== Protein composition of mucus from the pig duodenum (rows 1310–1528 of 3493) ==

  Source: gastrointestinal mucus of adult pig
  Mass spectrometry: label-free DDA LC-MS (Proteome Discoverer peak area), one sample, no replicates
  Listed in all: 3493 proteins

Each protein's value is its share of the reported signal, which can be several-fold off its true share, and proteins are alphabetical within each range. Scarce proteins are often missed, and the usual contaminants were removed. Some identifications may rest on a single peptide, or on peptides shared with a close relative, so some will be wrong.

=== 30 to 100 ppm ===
Methyltransf_11 domain-containing protein (A0A287A2E2); Ribosomal_L18A domain-containing protein (A0A287B8F8); Short-chain-specific acyl-CoA dehydrogenase, mitochondrial (ACADS) [A0A287A8Y8]; Acyl-CoA synthetase family member 2 (ACSF2) [A0A287B7S7]; Adenylate kinase isoenzyme 1 (AK1) [P00571]; Delta-aminolevulinic acid dehydratase (ALAD) [A0A287BGW4]; Ankyrin repeat domain 22 (ANKRD22) [F1SCY9]; AP-2 complex subunit mu (AP2M1) [I3LL07]; Adaptor related protein complex 3 subunit mu 1 (AP3M1) [A0A287AM27]; Apolipoprotein B (APOB) [F1SCV9]; Apolipoprotein E (APOE) [P18650]; Apolipoprotein H (APOH) [A0A5G2R1G7]; Uncharacterized protein (ARMC10) [A0A5G2QDX6]; Armadillo repeat containing 6 (ARMC6) [A0A286ZLT4]; Actin-related protein 2/3 complex subunit 5 (ARPC5) [B5APV0]; Asparagine synthetase [glutamine-hydrolyzing] (ASNS) [F6Q1M2]; ATPase family AAA domain containing 1 (ATAD1) [F2Z5H2]; Atlastin GTPase 2 (ATL2) [A0A286ZMD2]; Cation-transporting ATPase (ATP13A1) [A0A287B1K5]; ATP synthase subunit gamma (ATP5F1C) [A0A287A9I8]; ATP synthase F(0) complex subunit e, mitochondrial (ATP5ME) [Q9MYT8]; V-type proton ATPase subunit H (ATP6V1H) [I3LQB3]; AUP1 lipid droplet regulating VLDL assembly factor (AUP1) [A0A287AEA4]; BCL2 like 14 (BCL2L14) [F1SQ67]; Uncharacterized protein (BPHL) [A0A5G2R9J7]; Carbonic anhydrase 1 (CA1) [A0A287AI92]; Calcium binding protein 39 like (CAB39L) [A0A286ZRA7]; Calpain 5 (CAPN5) [F1SUK6].
Uncharacterized protein (CAPZA1) [A0A5K1UD05]; Calcium/calmodulin dependent serine protein kinase (CASK) [A0A5G2RKB8]; CD63 molecule (CD63) [A0A5G2QAW2]; Cyclin dependent kinase 2 (CDK2) [A0A287ARC7]; Centromere protein E (CENPE) [I3LRD3]; Ceramide synthase 2 (CERS2) [F1SS96]; Calcineurin like EF-hand protein 2 (CHP2) [A0A287AKN3]; Chloride intracellular channel protein (CLIC5) [A0A286ZIU2]; Clusterin (CLU) [Q29549]; Coatomer subunit epsilon (COPE) [F1S7E1]; Copine-8 (CPNE8) [I3LB11]; Uncharacterized protein (CPOX) [F1SK95]; CRK like proto-oncogene, adaptor protein (CRKL) [F1RKX9]; Casein kinase 1 delta (CSNK1D) [A0A287AZD9]; Casein kinase II subunit beta (CSNK2B) [P67872]; D-amino-acid oxidase (DAO) [P00371]; Death associated protein 3 (DAP3) [F1RLM2]; Drebrin like (DBNL) [A0A287ADG1]; Dephospho-CoA kinase domain containing (DCAKD) [A0A287AUK1]; Dicarbonyl and L-xylulose reductase (DCXR) [A0A286ZQ44]; Aromatic-L-amino-acid decarboxylase (DDC) [A0A286ZRW0]; DEAD-box helicase 19B (DDX19B) [A0A286ZLR1]; DEAD (Asp-Glu-Ala-Asp) box helicase 6 (DDX6) [F1SAJ5]; DEK proto-oncogene (DEK) [F1RUH5]; Dihydrofolate reductase (DHFR) [P00377]; Dehydrogenase/reductase SDR family member 4 (DHRS4) [Q8WNV7]; DnaJ heat shock protein family (Hsp40) member A2 (DNAJA2) [F1RP05]; Aspartyl aminopeptidase (DNPEP) [F1SR76].
Dihydropyrimidine dehydrogenase [NADP(+)] (DPYD) [Q28943]; Destrin (DSTN) [P60982]; Dynein light chain (DYNLL2) [F2Z536]; Elongation factor Tu GTP binding domain containing 2 (EFTUD2) [A0A287A5P3]; Eukaryotic translation initiation factor 2 alpha kinase 2 (EIF2AK2) [A0A287ABT2]; Eukaryotic translation initiation factor 2 subunit beta (EIF2S2) [F1S4Y8]; Eukaryotic translation initiation factor 3 subunit I (EIF3I) [F1SV90]; ER membrane protein complex subunit 1 (EMC1) [A0A5G2QQ04]; EMAP like 2 (EML2) [A0A5G2QYF7]; Erythrocyte membrane protein band 4.1 (EPB41) [F1STL6]; Endoplasmic reticulum aminopeptidase 2 (ERAP2) [A0A5G2RDD5]; ERO1-like protein alpha (ERO1A) [B6CVD7]; Endoplasmic reticulum oxidoreductase 1 beta (ERO1B) [A0A5G2QZW9]; Extended synaptotagmin 1 (ESYT1) [A0A287AH93]; Enah/Vasp-like (EVL) [A0A287BM03]; Exocyst complex component 3 like 4 (EXOC3L4) [A0A287ARL3]; Exosome component 6 (EXOSC6) [F1S435]; Family with sequence similarity 49 member A (FAM49A) [F2Z5E7]; Uncharacterized protein (FAM49B) [A0A287ARP6]; FCH domain only 2 (FCHO2) [A0A286ZT03]; Flap endonuclease 1 (FEN1) [F1RKS3]; Four and a half LIM domains 2 (FHL2) [A0A287AH53]; FMR1 autosomal homolog 1 (FXR1) [I3LAK5]; Galactokinase (GALK1) [F1RVY7]; Polypeptide N-acetylgalactosaminyltransferase (GALNT3) [F1RPN0]; GATA zinc finger domain containing 2A (GATAD2A) [A0A286ZYU3]; Uncharacterized protein (GBP2) [A0A5G2R8R1]; GCN1 activator of EIF2AK4 (GCN1) [F1RJK5].
Mannose-1-phosphate guanylyltransferase catalytic subunit beta (GMPPB) [P0C5I2]; G protein subunit alpha i3 (GNAI3) [Q06AS8]; Golgi reassembly stacking protein 2 (GORASP2) [F1S1U5]; GrpE protein homolog (GRPEL1) [A0A287AD92]; General transcription factor IIi (GTF2I) [A0A287B4N0]; Beta-glucuronidase (GUSB) [A0A2C9F3C0]; 3-hydroxyanthranilate 3,4-dioxygenase (HAAO) [A0A286ZLU2]; HECT and RLD domain containing E3 ubiquitin protein ligase family member 6 (HERC6) [A0A287AMT7]; 3-hydroxyisobutyrate dehydrogenase (HIBADH) [A0A5G2QR28]; HIV-1 Tat interactive protein 2 (HTATIP2) [A0A5G2QQJ7]; Isoleucine--tRNA ligase, cytoplasmic (IARS) [A0A287A4W5]; Isoleucine--tRNA ligase, mitochondrial (IARS2) [A0A480QG80]; Integrin linked kinase (ILK) [A0A287A8C3]; Inositol monophosphatase 1 (IMPA1) [A0A5G2Q9Z0]; Uncharacterized protein (IPO5) [F1RP44]; Interferon regulatory factor 3 (IRF3) [Q764M6]; IST1 factor associated with ESCRT-III (IST1) [F1S3B4]; Integrin beta (ITGB8) [A0A287AWW4]; Inosine triphosphatase (ITPA) [A0A5G2R4U7]; Karyopherin subunit alpha 3 (KPNA3) [A0A5G2R9E6]; Lactamase beta (LACTB) [F1S089]; Dynein light chain (LC8) [D9U8D1]; Lamin B2 (LMNB2) [A0A287ADV8]; RRM domain-containing protein (LOC100154044) [F2Z5L8]; Butyrophilin-like protein 1 (LOC100155579) [K7GLA3]; Mitochondrial import inner membrane translocase subunit TIM23 (LOC100157391) [A0A286ZKA7]; Coronin (LOC100513346) [A0A5G2RCN1]; SH2 domain-containing protein (LOC100518097) [I3L7E2].
Alkaline phosphatase (LOC100521229) [A0A286ZUK3]; Large ribosomal subunit protein uL6 (LOC100624650) [A0A287AW71]; U6 snRNA-associated Sm-like protein LSm2 (LSM2) [A5A8V8]; S-adenosylmethionine synthase (MAT2A) [I3LJR6]; Metallo-beta-lactamase domain containing 1 (MBLAC1) [A0A5G2R1J3]; Mitochondrial ribosomal protein L4 (MRPL4) [A0A287B2W3]; Uncharacterized protein (MRPL40) [A0A286ZP98]; Mitochondrial ribosomal protein S27 (MRPS27) [A0A5G2QIN4]; 28S ribosomal protein S36, mitochondrial (MRPS36) [A0A287B719]; Myotrophin (MTPN) [K9IVW4]; NADH dehydrogenase ubiquinone 1 alpha subcomplex subunit 11 (NDUFA11) [I3LGM4]; Uncharacterized protein (NDUFS7) [A0A5G2QT22]; Uncharacterized protein (NELFB) [A0A287BM68]; Nipsnap homolog 3A (NIPSNAP3A) [A0A287AYP1]; Nitric oxide synthase trafficking (NOSTRIN) [A0A5G2QEY8]; Uncharacterized protein (NQO1) [A0A5G2QTR3]; Uncharacterized protein (NUCB2) [A0A5G2RI19]; NudC domain containing 3 (NUDCD3) [F1SSH4]; Nudix hydrolase 5 (NUDT5) [F1RUP7]; Oxysterol binding protein like 1A (OSBPL1A) [A0A5G2QT92]; Oligosaccharyltransferase complex non-catalytic subunit (OSTC) [A0A5G2RKZ8]; OXA1L mitochondrial inner membrane protein (OXA1L) [F1S9B6]; Lysozyme C-1 (P12067); Phenazine biosynthesis like protein domain containing (PBLD) [I3LTZ8]; Proliferating cell nuclear antigen (PCNA) [A0A287ABG2]; PDGFA associated protein 1 (PDAP1) [A0A5G2QR13]; Protein disulfide isomerase family A member 5 (PDIA5) [A0A5G2R9R6]; Protein-serine/threonine kinase (PDK3) [F1SPY2].
3-phosphoinositide dependent protein kinase 1 (PDPK1) [A0A5G2QWA6]; Pyridoxal phosphatase (PDXP) [A0A287AZ54]; Peroxisomal trans-2-enoyl-CoA reductase (PECR) [I3L8Q5]; Prefoldin subunit 6 (PFDN6) [F1RZT2]; Phosphatidylinositol-5-phosphate 4-kinase type 2 gamma (PIP4K2C) [F1SKH6]; Promyelocytic leukemia (PML) [A0A287AZS0]; Peptidase, mitochondrial processing beta subunit (PMPCB) [F1SB55]; RNA polymerase II subunit C (POLR2C) [A0A5G2QY32]; Phostensin (PPP1R18) [Q767M0]; cAMP-dependent protein kinase catalytic subunit beta (PRKACB) [P05383]; Protein kinase C alpha (PRKCA) [F1RV14]; Uncharacterized protein (PRPS1) [A0A5G2QV35]; Peroxiredoxin like 2A (PRXL2A) [A0A287ACV7]; 26S proteasome non-ATPase regulatory subunit 1 (PSMD1) [F1SMW9]; Proteasome 26S subunit, non-ATPase 10 (PSMD10) [A0A287BTN9]; 26S proteasome non-ATPase regulatory subunit 12 (PSMD12) [A0A480SMR6]; Prostaglandin E synthase 3 (PTGES3) [A0A5G2QTM2]; 5-aminoimidazole-4-carboxamide ribonucleotide formyltransferase/IMP cyclohydrolase (purH) [B3VMR0]; Glycogen phosphorylase B (PYGB) [A0A5G2QYQ7]; RAD23 homolog A, nucleotide excision repair protein (RAD23A) [F1SD96]; RAN binding protein 2 (RANBP2) [A0A287BSJ6]; RAP1A, member of RAS oncogene family (RAP1A) [F2Z5K3]; Uncharacterized protein (RBM3) [I3L5X7]; Small ribosomal subunit protein eS12 (RPS12) [P46405]; 40S ribosomal protein S27 (RPS27L) [F2Z5B7]; Ribosomal L1 domain containing 1 (RSL1D1) [A0A481ARY0]; Spliceosome associated factor 1, recruiter of U4/U6.U5 tri-snRNP (SART1) [F1RU31]; SEC11 homolog A, signal peptidase complex subunit (SEC11A) [A0A5G2R563].
Splicing factor 3a subunit 3 (SF3A3) [A0A5G2QSK9]; Sideroflexin-1 (SFXN1) [A5A761]; SH3 domain binding glutamate rich protein like 2 (SH3BGRL2) [A0A5G2R9U8]; SH3 domain containing GRB2 like, endophilin B1 (SH3GLB1) [D0G7F3]; Mitochondrial 2-oxoglutarate/malate carrier protein isoform 1 (SLC25A11) [A0A287AN76]; High affinity copper uptake protein 1 (SLC31A1) [Q8WNR0]; Solute carrier family 37 member 4 (SLC37A4) [A0A287BS88]; Solute carrier family 6 member 19 (SLC6A19) [A0A5G2QRJ4]; Transporter (SLC6A6) [K9J4W3]; Large neutral amino acids transporter small subunit 1 (SLC7A5) [K9IVK6]; SWI/SNF related, matrix associated, actin dependent regulator of chromatin, subfamily a, member 5 (SMARCA5) [A0A286ZP73]; SET and MYND domain-containing protein 5 (SMYD5) [A0A287B595]; Small nuclear ribonucleoprotein U5 subunit 200 (SNRNP200) [A0A287B5W0]; Small nuclear ribonucleoprotein polypeptide A' (SNRPA1) [A0A5G2R0B7]; Uncharacterized protein (SNX1) [A0A5G2R6E9]; Sorting nexin 12 (SNX12) [A0A286ZKH8]; Signal recognition particle 14 (SRP14) [F1SS29]; Signal recognition particle 68 (SRP68) [A0A5G2RD86]; Serrate, RNA effector molecule (SRRT) [I3LI05]; Serine and arginine rich splicing factor 10 (SRSF10) [A0A287B770]; Uncharacterized protein (SRSF9) [F1RJJ0]; Stromal interaction molecule 1 (STIM1) [A0A287BKH8]; STIP1 homology and U-box containing protein 1 (STUB1) [A0A287BGG6]; Syntaxin 4 (STX4) [A0A480S909]; 60S ribosomal protein L32 (STXBP6) [A0A286ZN84]; Spectrin repeat containing nuclear envelope protein 2 (SYNE2) [F1SRR5]; Synaptophysin like 1 (SYPL1) [A0A286ZMT0]; TAO kinase 3 (TAOK3) [F1RKG9].
FAST kinase domain-containing protein 4 (TBRG4) [F1ST63]; Transcription elongation factor A1 (TCEA1) [A0A287BHY1]; Transforming growth factor-beta-induced protein ig-h3 (TGFBI) [A0A5G2QXN3]; Tight junction protein 1 (TJP1) [F1SNQ1]; Transmembrane 9 superfamily member (TM9SF3) [A0A286ZZW4]; Transmembrane p24 trafficking protein 4 (TMED4) [A0A5G2QPA9]; Transportin 1 (TNPO1) [A0A287ATU4]; Transportin 3 (TNPO3) [A0A287AXL5]; DNA topoisomerase 2-alpha (TOP2A) [O46374]; Translocated promoter region, nuclear basket protein (TPR) [F1S300]; Transformer 2 beta homolog (TRA2B) [A0A5G2QFH4]; TNFRSF1A associated via death domain (TRADD) [A0A287BPE4]; Tripartite motif containing 28 (TRIM28) [A0A286ZVA8]; Thyroid hormone receptor interactor 10 (TRIP10) [F1SCM9]; Thioredoxin 2 (TXN2) [A0A5G2QPU1]; Ubiquilin 1 (UBQLN1) [A0A287A8H1]; Ubiquitin protein ligase E3 component n-recognin 4 (UBR4) [F1SUQ5]; UBX domain protein 6 (UBXN6) [F1S7L6]; Synaptic vesicle membrane protein VAT-1 homolog (VAT1) [I3L9V2]; Vacuolar protein sorting 25 homolog (VPS25) [A0A287AAM6]; X-ray repair cross complementing 6 (XRCC6) [A0A5G2QPA7]; YY1 associated factor 2 (YAF2) [A0A5G2R6U1]; YTH N6-methyladenosine RNA binding protein 2 (YTHDF2) [A0A287AD32].